TRAP1, Histidine kinase/HSP90-like ATPase domain-containing protein, Felis catus

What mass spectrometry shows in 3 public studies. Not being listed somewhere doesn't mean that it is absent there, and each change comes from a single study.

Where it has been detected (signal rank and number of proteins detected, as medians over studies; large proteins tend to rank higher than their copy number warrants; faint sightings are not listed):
renal cortex  no. 320 of 2600 (1 study)
oocytes  no. 430 of 3200 (1 study)
renal medulla  no. 740 of 2400 (1 study)
brain  no. 920 of 1300 (1 study)